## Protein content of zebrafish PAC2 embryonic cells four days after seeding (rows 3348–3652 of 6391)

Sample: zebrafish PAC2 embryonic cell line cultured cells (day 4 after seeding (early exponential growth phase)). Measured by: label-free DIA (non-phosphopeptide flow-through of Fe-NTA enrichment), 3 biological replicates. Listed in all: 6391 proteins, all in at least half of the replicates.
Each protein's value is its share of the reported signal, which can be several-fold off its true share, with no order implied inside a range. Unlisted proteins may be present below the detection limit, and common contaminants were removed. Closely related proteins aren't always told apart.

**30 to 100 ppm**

| symbol | protein id | description |
| --- | --- | --- |
| A0A8M1PZ09 | A0A8M1PZ09 |  |
| A0A8M1REG3 | A0A8M1REG3 |  |
| A0A8M1REI0 | A0A8M1REI0 |  |
| A0A8M1RH56 | A0A8M1RH56 |  |
| A0A8M2BC84 | A0A8M2BC84 |  |
| A0A8M2BI26 | A0A8M2BI26 |  |
| A0A8M2BJA3 | A0A8M2BJA3 |  |
| A0A8M2BJC9 | A0A8M2BJC9 |  |
| A0A8M2BLF1 | A0A8M2BLF1 |  |
| A0A8M3AIA9 | A0A8M3AIA9 |  |
| A0A8M3B0U6 | A0A8M3B0U6 |  |
| A0A8M3B1D1 | A0A8M3B1D1 |  |
| A0A8M3B256 | A0A8M3B256 |  |
| A0A8M6YVB2 | A0A8M6YVB2 |  |
| A0A8M6YVV2 | A0A8M6YVV2 |  |
| A0A8M6Z281 | A0A8M6Z281 |  |
| A0A8M6Z8C5 | A0A8M6Z8C5 |  |
| A0A8M9P2C3 | A0A8M9P2C3 |  |
| A0A8M9P6B2 | A0A8M9P6B2 |  |
| A0A8M9PJR4 | A0A8M9PJR4 |  |
| A0A8M9PTQ6 | A0A8M9PTQ6 |  |
| A0A8M9Q4D8 | A0A8M9Q4D8 |  |
| abraxas1 | Q1LVP6 | BRCA1-A complex subunit Abraxas 1 |
| adnp2b | A3KQW9 | ADNP homeobox 2b |
| adnpa | F1QLG5 | Activity-dependent neuroprotective protein a |
| adpgk2 | E7F6M4 | ADP-dependent glucokinase |
| afmid | Q566U4 | Kynurenine formamidase |
| agap1 | A0A8M3AT98 | Arf-GAP with GTPase, ANK repeat and PH domain-containing protein 1 |
| agpat3 | Q7ZWC9 | 1-acyl-sn-glycerol-3-phosphate acyltransferase gamma |
| ahctf1 | A0A8N7T6T7 | AT hook-containing transcription factor 1 |
| aktip | Q7ZYX1 | AKT-interacting protein |
| alpl | F1Q5B5 | Alkaline phosphatase |
| ankle2 | A2CEB2 | Ankyrin repeat and LEM domain-containing protein 2 |
| ano10b | A0A8M9P6G3 | Anoctamin |
| arhgef10 | A0A8M3AJ04 | Rho guanine nucleotide exchange factor 10 |
| arl6 | Q5M9P8 | ADP-ribosylation factor-like protein 6 |
| arpc5la | Q6P0D3 | Actin-related protein 2/3 complex subunit 5 |
| asah1a | Q5XJR7 | Acid ceramidase |
| asl | F1RA91 | Argininosuccinate lyase |
| atg4b | Q6DG88 | Cysteine protease ATG4B |
| atp5pf | B8JM34 | ATP synthase-coupling factor 6, mitochondrial |
| baz2a | A0A8M1P2D8 | Bromodomain adjacent to zinc finger domain protein 2A |
| bnip2 | A0A8M3B7D1 | BCL2/adenovirus E1B 19 kDa protein-interacting protein 2 isoform X3 |
| bsdc1 | A2BIJ3 | BSD domain-containing protein 1 |
| c1galt1c1 | E7FBK8 | C1GALT1-specific chaperone 1 |
| capn5a | A0JMG3 | Calpain-5a |
| ccdc9 | A0A8M9QPU7 | Coiled-coil domain-containing protein 9 isoform X2 |
| cdk13 | E7F092 | Cyclin-dependent kinase 13 |
| cfap20 | Q6PBJ2 | Cilia- and flagella-associated protein 20 |
| chchd2 | Q6PBS8 | Chchd2l protein |
| ciao2a | Q6PBY9 | Cytosolic iron-sulfur assembly component 2A |
| ciao2b | Q6DHF2 | Cytosolic iron-sulfur assembly component 2B |
| clip2 | A0A8M2BJA6 | CAP-GLY domain-containing linker protein 2 |
| clta | E7F1Q8 | Clathrin light chain |
| cmss1 | Q5XJK9 | Protein CMSS1 |
| cnot7 | Q08BM8 | CCR4-NOT transcription complex subunit 7 |
| cog2 | Q7ZUD7 | Conserved oligomeric Golgi complex subunit 2 |
| col18a1a | A0A8M9PS88 | Collagen type XVIII alpha 1 chain a isoform X2 |
| cops8 | Q7ZUZ0 | COP9 signalosome complex subunit 8 |
| cox5aa | Q4VBU7 | Cytochrome c oxidase subunit 5A, mitochondrial |
| cpne2 | A0A2R8Q0R6 | Copine-2 |
| cpne3 | A0A0R4IUW1 | Copine-3 |
| crebbpb | A0A8M9PNF9 | histone acetyltransferase |
| crybg1a | F1QAH5 | Crystallin beta-gamma domain-containing 1a |
| cryzl1 | Q6DHM3 | Crystallin, zeta (Quinone reductase)-like 1 |
| csnk2b | Q91398 | Casein kinase II subunit beta |
| cul1a | Q6NYS3 | Cullin-1 |
| cul4b | F8W428 | Cullin-4B |
| cyb5r4 | Q502I6 | Cytochrome b5 reductase 4 |
| cyp2aa6 | A0A8M1NWJ8 | Cytochrome P450 2AA6 |
| dcp1a | Q803I0 | 5'-(N(7)-methylguanosine 5'-triphospho)-[mRNA] hydrolase |
| ddx49 | Q7ZUT9 | Probable ATP-dependent RNA helicase DDX49 |
| dek | A0A8M3AID6 | Protein DEK |
| dhps | Q6NYK1 | Deoxyhypusine synthase |
| dnaaf10 | Q561Y0 | Dynein axonemal assembly factor 10 |
| dph2 | A4QN59 | 2-(3-amino-3-carboxypropyl)histidine synthase subunit 2 |
| dph6 | A2RV01 | Diphthine--ammonia ligase |
| dync2li1 | Q7SXY4 | Cytoplasmic dynein 2 light intermediate chain 1 |
| ebf3a | A0A286Y8W0 | EBF transcription factor 3a |
| emc10 | A7E2M3 | ER membrane protein complex subunit 10 |
| emc2 | Q6TGY8 | ER membrane protein complex subunit 2 |
| emg1 | Q1RM81 | 18S rRNA (pseudouridine(1248)-N1)-methyltransferase |
| ENSBTAP00000026534 | ENSBTAP00000026534 |  |
| ero1a | A0A0H2UJM0 | ERO1-like protein alpha |
| exosc6 | Q6P0I8 | Exosome complex component MTR3 |
| extl2 | Q08C36 | Exostosin-like 2 |
| f8 | A0A8M3BEX0 | Coagulation factor VIII |
| fahd1 | Q504E5 | Oxaloacetate tautomerase FAHD1, mitochondrial |
| fars2 | A8E4Z0 | Phenylalanine--tRNA ligase, mitochondrial |
| fbxo6.3 | A8KBJ9 | Uncharacterized protein LOC570101 |
| fbxo7 | A0A8M9PHA1 | F-box only protein 7 isoform X2 |
| fbxw11a | A0A2R8QFQ6 | F-box and WD repeat domain-containing 11-A |
| frg1 | Q566W5 | Protein FRG1 |
| ftsj1 | F1QDU3 | Putative tRNA (cytidine(32)/guanosine(34)-2'-O)-methyltransferase |
| g3bp2a | A1L1U3 | GTPase activating protein (SH3 domain) binding protein 2 |
| gabarapl2 | Q6TH05 | Gamma-aminobutyric acid receptor-associated protein-like 2 |
| galnt1 | E7FDA0 | Polypeptide N-acetylgalactosaminyltransferase |
| gcdha | Q6P3I8 | Glutaryl-CoA dehydrogenase, mitochondrial |
| gemin2 | Q568J0 | Gem-associated protein 2 |
| gemin5 | A0A8M3AX38 | Gem-associated protein 5 isoform X2 |
| gk5 | A0JPE9 | Glycerol kinase 5 |
| gna11a | F6PAM1 | Guanine nucleotide-binding protein subunit alpha |
| gnl2 | Q7SZQ9 | Nucleolar GTP-binding protein 2 |
| gnpat | F1QAU7 | Dihydroxyacetone phosphate acyltransferase |
| golga7 | A8E5H4 | Golgin subfamily A member 7 |
| golm1 | F1QI79 | Golgi membrane protein 1 |
| gpaa1 | A0A8M2BIU5 | GPI-anchor transamidase component GPAA1 |
| grsf1 | F8W4V6 | G-rich RNA sequence-binding factor 1 |
| gss | Q5XJT8 | Glutathione synthetase |
| gstr | Q1L907 | Glutathione S-transferase rho |
| gxylt2 | A4QN62 | UDP-D-xylose:beta-D-glucoside alpha-1,3-D-xylosyltransferase |
| hbs1l | F1Q5Z6 | HBS1-like protein |
| hccsb | Q803H2 | Holocytochrome c-type synthase |
| hgs | A0A8M2BBJ6 | Hepatocyte growth factor-regulated tyrosine kinase substrate |
| hmgn2 | Q3B732 | High mobility group nucleosomal-binding domain 2 |
| hmox2b | E7F079 | heme oxygenase (biliverdin-producing) |
| hoxb5a | P09014 | Homeobox protein Hox-B5a |
| hpdl | E7FH29 | 4-hydroxyphenylpyruvate dioxygenase |
| hsd11b1l | Q6PUF3 | Hydroxysteroid 11-beta-dehydrogenase 1-like protein |
| hsdl1 | A5WWC6 | Inactive hydroxysteroid dehydrogenase-like protein 1 |
| iah1 | Q503L4 | Isoamyl acetate-hydrolyzing esterase 1 homolog |
| ift27 | Q5PR92 | Intraflagellar transport 27 homolog (Chlamydomonas) |
| ikbkg | Q58EN3 | NF-kappa-B essential modulator |
| ilrun | Q5BL31 | Protein ILRUN |
| im:7151449 | A0A8M3B0R2 | Membrane cofactor protein isoform X9 |
| impa1 | Q6DGB2 | Inositol-1-monophosphatase |
| itgb3b | Q3LTM5 | Integrin beta |
| itpkb | Q5RGF8 | Kinase |
| itpkcb | A0A8M1P1A2 | Kinase |
| khdc4 | A0A8M2BH01 | KH homology domain-containing protein 4 |
| kif23 | A0A286Y967 | Kinesin-like protein |
| kpna4 | Q7ZVY9 | Importin subunit alpha |
| krr1 | A0A8M1NAE1 | KRR1 small subunit processome component |
| ksr1b | A0A8M9NYP7 | non-specific serine/threonine protein kinase |
| lactb2 | Q6NYF0 | Endoribonuclease LACTB2 |
| ldah | B3DII8 | Lipid droplet-associated hydrolase |
| ldb1b | Q2YDQ6 | LIM-domain binding factor 1b |
| llph | Q3B748 | Protein LLP homolog |
| LOC100001114 | A0A8M2B9X0 | Microtubule-associated protein |
| LOC797799 | A7MC76 | Serine protease HTRA2, mitochondrial |
| lrrfip1b | A0A8M2BFZ6 | Leucine-rich repeat flightless-interacting protein 2 isoform X2 |
| lsm4 | Q6P6E4 | U6 snRNA-associated Sm-like protein LSm4 |
| lysmd2 | Q6DEF4 | LysM and putative peptidoglycan-binding domain-containing protein 2 |
| man2a1 | A0A0R4IVS5 | Alpha-mannosidase |
| map3k7 | A0A8M3AT57 | Mitogen-activated protein kinase kinase kinase 7 |
| mapk14a | Q9DGE2 | Mitogen-activated protein kinase 14A |
| mavs | F1REK4 | Mitochondrial antiviral-signaling protein |
| mboat7 | Q7SZQ0 | Membrane-bound acylglycerophosphatidylinositol O-acyltransferase mboat7 |
| med1 | A0A8M9PXG2 | Mediator of RNA polymerase II transcription subunit 1 |
| med12 | Q2QCI8 | Mediator of RNA polymerase II transcription subunit 12 |
| med14 | A0A8M1PFL7 | Mediator of RNA polymerase II transcription subunit 14 |
| med17 | Q08BY1 | Mediator of RNA polymerase II transcription subunit 17 |
| mettl16 | Q6DC64 | RNA N(6)-adenosine-methyltransferase mettl16 |
| mettl2a | A8KBL7 | tRNA N(3)-cytidine methyltransferase METTL2 |
| micu2 | Q1LYC5 | Calcium uptake protein 2, mitochondrial |
| mks1 | A3QK09 | MKS transition zone complex subunit 1 |
| mrpl48 | Q5EAS0 | Large ribosomal subunit protein mL48 |
| mrps10 | Q5SPH9 | Small ribosomal subunit protein uS10m |
| mrps16 | Q5XJB4 | Small ribosomal subunit protein bS16m |
| mrps2 | A1L2B4 | Small ribosomal subunit protein uS2m |
| mtg2 | E9QCB3 | Mitochondrial ribosome-associated GTPase 2 |
| mtmr6 | Q803S4 | Myotubularin-related protein 6 |
| mtpap | E7FEW2 | Mitochondrial poly(A) polymerase |
| ndc1 | Q7SZC5 | Nucleoporin NDC1 |
| ndufb3 | Q6P119 | NADH dehydrogenase [ubiquinone] 1 beta subcomplex subunit 3 |
| neu1 | Q1LWP9 | Sialidase-1 |
| nfu1 | B0S8L0 | NFU1 iron-sulfur cluster scaffold homolog, mitochondrial |
| nid1a | F1RAG3 | Nidogen 1a |
| nlrc3l | A0A0R4IY81 | NLR family CARD domain-containing protein 3 isoform X1 |
| nmnat1 | E9QH56 | Nicotinamide-nucleotide adenylyltransferase |
| nos1apa | A0A8M9QB59 | Carboxyl-terminal PDZ ligand of neuronal nitric oxide synthase protein |
| nosip | Q5U3S7 | Nitric oxide synthase-interacting protein |
| nudt3b | A0A8M6Z122 | diphosphoinositol-polyphosphate diphosphatase |
| nudt5 | Q6IQ66 | ADP-sugar pyrophosphatase |
| nufip1 | A8KB24 | Nuclear fragile X mental retardation-interacting protein 1 |
| nup43 | Q6NYF4 | Nucleoporin 43 |
| nup88 | A2CEI4 | Nucleoporin 88 |
| oplah | E7F6Z6 | 5-oxoprolinase |
| orc3 | F1QP75 | Origin recognition complex subunit 3 |
| osbpl5 | E7FGK0 | Oxysterol-binding protein |
| pals1a | Q1LVF4 | Protein PALS1 |
| papola | A0A8M2B770 | polynucleotide adenylyltransferase |
| pard6gb | Q6TNS1 | Par-6 family cell polarity regulator gamma b |
| parga | E7F2B6 | poly(ADP-ribose) glycohydrolase |
| pcolcea | Q1ECX8 | Procollagen C-endopeptidase enhancer a |
| pdcd10a | Q6PHH3 | Programmed cell death protein 10-A |
| pdk4 | B3DIT9 | Protein-serine/threonine kinase |
| peds1b | Q5XJL5 | Transmembrane protein 189 |
| pfdn1 | Q5D016 | Prefoldin subunit 1 |
| pgpep1 | Q504F8 | Pyroglutamyl-peptidase I |
| phf6 | Q803W6 | PHD finger protein 6 |
| phldb1a | A0A2R8QUX6 | Pleckstrin homology-like domain family B member 1 isoform X10 |
| phldb2b | A0A8M9PXY1 | Pleckstrin homology-like domain family B member 1 |
| pi4k2a | Q6PE18 | Phosphatidylinositol 4-kinase type 2-alpha |
| pigk | Q6IQM5 | GPI-anchor transamidase |
| pip5k1aa | Q503I3 | Phosphatidylinositol-4-phosphate 5-kinase, type I, alpha |
| plcd4b | E7F646 | Phosphoinositide phospholipase C |
| plekha1b | A0A0R4I9G1 | Pleckstrin homology domain-containing family A member 1 isoform X1 |
| plxna4 | Q6BEA0 | Plexin-A4 |
| plxnb2a.3 | A0A8M2BBU5 | Uncharacterized protein isoform X1 |
| polr3a | A0A0R4IV41 | DNA-directed RNA polymerase subunit |
| ppip5k1a | A0A8N7UVM3 | Inositol hexakisphosphate and diphosphoinositol-pentakisphosphate kinase |
| ppm1e | Q53VM5 | Protein phosphatase 1E |
| ppox | Q32LU4 | Protoporphyrinogen oxidase |
| ppp1r21 | Q5U3A8 | Protein phosphatase 1 regulatory subunit 21 |
| ppp1r9ba | E7F3J0 | Neurabin-2 |
| ppp2r5d | Q6NWX4 | Serine/threonine protein phosphatase 2A regulatory subunit |
| prc2 | Q6DI23 | Zgc:86764 |
| prkci | Q90XF2 | Protein kinase C iota type |
| prkg1a | A0A8M2B3F1 | cGMP-dependent protein kinase |
| prkg1b | A0A2R8Q8R8 | cGMP-dependent protein kinase |
| ptenb | Q7ZZ56 | Phosphatidylinositol 3,4,5-trisphosphate 3-phosphatase and dual-specificity protein phosphatase PTEN |
| ptges3a | Q7SZQ8 | Prostaglandin E synthase 3 |
| ptrhd1 | Q5RIN6 | peptidyl-tRNA hydrolase |
| rab12 | Q502Q0 | Ras-related protein Rab-12 |
| rab28 | Q7ZVW0 | Ras-related protein Rab-28 |
| rab33ba | Q498P3 | small monomeric GTPase |
| rabggta | Q08CG5 | Geranylgeranyl transferase type-2 subunit alpha |
| racgap1 | A0A0R4IZK0 | Rac GTPase-activating protein 1 |
| rap1ab | E7FBI4 | Ras-related protein Rap-1b |
| rbm14a | Q503D7 | RNA-binding motif protein 14a |
| rbm15 | F1RCY7 | RNA-binding protein 15 |
| rbx1 | A4FUL3 | E3 ubiquitin-protein ligase RBX1 |
| rcor1 | A1L228 | REST corepressor 1 |
| rdh14b | A0A8M1NAK9 | Retinol dehydrogenase 14b |
| reep3 | Q7ZVX5 | Receptor expression-enhancing protein 3 |
| rimoc1 | A8Y5U1 | RAB7A-interacting MON1-CCZ1 complex subunit 1 |
| riok1 | Q7ZV65 | Serine/threonine-protein kinase RIO1 |
| rngtt | Q6NY98 | mRNA-capping enzyme |
| rnmtl1b | A1L2E4 | rRNA methyltransferase 3B, mitochondrial |
| rptor | A0A0R4IFI0 | Regulatory-associated protein of mTOR |
| rrp7a | Q568T7 | Ribosomal RNA-processing protein 7 homolog A |
| rrp8 | F1R692 | Ribosomal RNA-processing protein 8 |
| sap18 | Q6PC41 | Histone deacetylase complex subunit SAP18 |
| saraf | F1QPC3 | Store-operated calcium entry-associated regulatory factor |
| sdc4 | Q0JY12 | Syndecan 4 |
| selenoi | A0A8M1PAB3 | Ethanolaminephosphotransferase 1 |
| sema4c | A4JYS4 | Semaphorin-4C precursor |
| senp8 | Q08CI6 | SUMO peptidase family member, NEDD8-specific |
| seta | Q7ZUY0 | SET nuclear proto-oncogene a |
| sgtb | A0A8M3AWM6 | Small glutamine-rich tetratricopeptide repeat-containing protein beta isoform X1 |
| sh3glb1a | A0A8M3AW37 | Endophilin-B1 |
| shroom2a | A0A8M6YYW3 | Protein Shroom2 isoform X5 |
| si:ch211-160o17.2 | A0A8N7TAF6 | Inositol polyphosphate 1-phosphatase |
| si:ch211-216l23.2 | A0A8M1N9Z2 | Si:ch211-216l23.2 |
| si:ch211-225b11.1 | A4QNW3 | Transporter |
| si:dkey-122a22.2 | F8W4T1 | Si:dkey-122a22.2 |
| si:dkey-19e4.5 | E7F4Q9 | peptidyl-tRNA hydrolase |
| si:dkey-29p10.4 | A3KQE0 | Si:dkey-29p10.4 |
| si:dkey-51e6.1 | A4FUK2 | 14 kDa phosphohistidine phosphatase |
| si:dkey-74k8.3 | A0A0R4IJB1 | Si:dkey-74k8.3 |
| six5 | Q9DEC0 | Homeobox protein six4.3 |
| skic2 | F1R881 | SKI2 homolog, superkiller viralicidic activity 2-like |
| slc30a7 | A5PMX1 | Zinc transporter 7 |
| sltm | F1Q6F9 | SAFB-like transcription modulator |
| smad5 | Q9W7E7 | Mothers against decapentaplegic homolog 5 |
| snx24 | Q4V8U7 | Sorting nexin-24 |
| spag7 | Q7SYJ9 | Sperm-associated antigen 7 homolog |
| sptlc2a | Q503F0 | serine C-palmitoyltransferase |
| sptlc2b | B0JZN8 | serine C-palmitoyltransferase |
| srr | H0WEF6 | L-serine ammonia-lyase |
| srsf5b | Q6DHJ0 | Serine/arginine-rich splicing factor 5 |
| ssuh2.4 | A0A8M1NDA8 | Ssu-2 homolog, tandem duplicate 4 |
| st3gal3b | A0A8M2BAD2 | CMP-N-acetylneuraminate-beta-1,4-galactoside alpha-2,3-sialyltransferase |
| stat1a | O93598 | Signal transducer and activator of transcription |
| stat5b | Q68SP2 | Signal transducer and activator of transcription |
| taf9 | F1QDT4 | TAF9 RNA polymerase II, TATA box-binding protein (TBP)-associated factor |
| tbc1d9b | A0A286Y906 | TBC1 domain family member 9B |
| tcf25 | A0A8M2B5S3 | Ribosome quality control complex subunit TCF25 isoform X1 |
| tdrd3 | Q6NYG6 | Tudor domain-containing protein 3 |
| tfip11 | Q6DI35 | Tuftelin-interacting protein 11 |
| tgm1l1 | A0A2R8QKL9 | Protein-glutamine gamma-glutamyltransferase K |
| timeless | A0A2R8Q1Y3 | Timeless circadian clock |
| timm22 | E7FA60 | Mitochondrial import inner membrane translocase subunit TIM22 |
| tm9sf1 | A0A8M9PFX6 | Transmembrane 9 superfamily member |
| tmem115 | Q1LVD9 | Tmem115 protein |
| tpte | F1QG29 | Transmembrane phosphatase with tensin homology |
| trip4 | A0A0R4IR18 | Activating signal cointegrator 1 |
| trmt61b | X1WF30 | tRNA (adenine(58)-N(1))-methyltransferase |
| trub2 | A0A8M1N020 | Pseudouridylate synthase TRUB2, mitochondrial |
| tspan31 | Q7ZUB3 | Tetraspanin-31 |
| ttc1 | Q5U3P1 | Tetratricopeptide repeat protein 1 |
| ttc7b | A0A8M2B4X5 | Tetratricopeptide repeat protein 7B |
| tuba1b | B8A516 | Tubulin alpha chain |
| ube2a | Q789K9 | E2 ubiquitin-conjugating enzyme |
| ube2r2 | Q6DHH9 | E2 ubiquitin-conjugating enzyme |
| ube4b | A0A8M9PKI9 | Ubiquitin conjugation factor E4 B |
| ubl7b | A0A8M2BKY3 | Ubiquitin-like protein 7 |
| ubtf | F1QZ83 | Nucleolar transcription factor 1 |
| uck2a | Q7SYM0 | Uridine-cytidine kinase 2-A |
| uckl1b | F1QWG3 | Uridine-cytidine kinase |
| uggt1 | A0JMD3 | UDP-glucose ceramide glucosyltransferase-like 1 |
| ugt5c1 | D3XDA7 | UDP-glucuronosyltransferase |
| uri1 | Q4V9N5 | Protein phosphatase 1 regulatory subunit 19 |
| wdr82 | Q6NV31 | WD repeat-containing protein 82 |
| wu:fc41f10 | F1QJU0 | Wu:fc21g02 |
| wu:fu71h07 | A4JYP9 | Uncharacterized protein LOC570464 precursor |
| wwp2 | A2VCZ7 | E3 ubiquitin-protein ligase |
| ythdf1 | Q802Z0 | YTH domain-containing family protein |
| zc3h7a | Q7ZUL0 | Zinc finger CCCH domain-containing protein 7A |
| zcchc4 | A8WG80 | rRNA N(6)-adenosine-methyltransferase ZCCHC4 |
| zgc:103438 | F2Z4S8 | Uncharacterized protein isoform X2 |
| zgc:112255 | Q502G5 | Uncharacterized protein C1orf50 homolog |
| zgc:113348 | Q5EAQ6 | Uncharacterized protein LOC503599 |
| zw10 | Q803G9 | Centromere/kinetochore protein zw10 homolog |